# N-Methylethanolamine phosphate

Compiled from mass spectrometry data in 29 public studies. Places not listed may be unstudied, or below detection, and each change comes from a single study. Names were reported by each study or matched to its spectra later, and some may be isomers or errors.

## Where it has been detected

• blood plasma (Homo sapiens) | 5 studies
• liver (Mus musculus) | 3 studies
• bone marrow-derived macrophages (Mus musculus) | 3 studies
• platelets (Homo sapiens) | 2 studies
• lung (Mus musculus) | 2 studies
• blood plasma (Mus musculus) | 2 studies
• blood serum (Mus musculus) | 2 studies
• larva (Danio rerio) | 1 study
• fibroblasts (Homo sapiens) | 1 study
• MCF7 cells (Homo sapiens) | 1 study
• NCI/ADR-RES cells (Homo sapiens) | 1 study
• blood serum (Homo sapiens) | 1 study
• MDA-MB-453 cells (Homo sapiens) | 1 study
• blood (Homo sapiens) | 1 study
• red blood cells (Homo sapiens) | 1 study
• red blood cells (Mus musculus) | 1 study
• heart (Mus musculus) | 1 study
• skeletal muscle (tibialis anterior) (Mus musculus) | 1 study
• skeletal muscle (upper arm) (Mus musculus) | 1 study
• 4T1 cells (Mus musculus) | 1 study
• blood CD8+ T cells (Mus musculus) | 1 study
• spleen and lymph node CD8+ T cells (Mus musculus) | 1 study
• hippocampus (Mus musculus) | 1 study
• spleen (Mus musculus) | 1 study
• bone marrow-derived macrophages (Mus musculus with Escherichia coli) | 1 study
• CD8+ T cells (Mus musculus) | 1 study
• liver (Rattus norvegicus) | 1 study
• cultured cells (Trypanosoma brucei brucei) | 1 study

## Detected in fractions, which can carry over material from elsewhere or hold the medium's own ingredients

• culture medium (Homo sapiens) | 1 study

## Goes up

• JX06 vs no JX06, both LPS-primed and ATP-stimulated, in bone marrow-derived macrophages from mice, cultured with L929-conditioned medium: 1.6× (n=4)
• CID661578 (10 µM, 24 h) vs DMSO, in whole 5 dpf zebrafish larvae (pools of 10): 1.6× (n=6)
• pregnancy day 11-13 vs nulliparous, in liver of female rats: 1.7× (n=4)
• Berkeley sickle cell model vs wild type, in liver of aged mice vs liver of aged C57BL/6 mice: 1.7× (n=8)
• 9 Gy irradiation vs not irradiated, after saline infusion, in red blood cells of mice: 2.3× (n=4)
• 10 Gy irradiation vs not irradiated, after saline infusion, in red blood cells of mice: 2.4× (n=4)
• 10 Gy irradiation vs not irradiated, after iron dextran infusion, in red blood cells of mice: 1.8× (n=5)
• Berkeley sickle cell disease model vs wild type, in spleen of aged C57BL/6 mice: 2.3× (n=8)
• HbbTh3/+ beta-thalassemia model vs wild type, in spleen of aged C57BL/6 mice: 2.1× (n=9)

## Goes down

• LPS priming and ATP stimulation vs untreated, in bone marrow-derived macrophages from mice, cultured with L929-conditioned medium: 4.6× (n=4)
• G6pd knockout vs G6pd control, in activated splenic naive CD8+ T cells from male C57BL/6J mice, cultured with anti-CD3, anti-CD28 and IL-2 for 24 h: 5.9× (n=3)
• 5 days low serum vs standard culture, patient fibroblasts, in cultured human fibroblasts from patients: 24× (n=7)
• 5 days low serum vs standard culture, control fibroblasts, in cultured human fibroblasts from patients: 34× (n=7)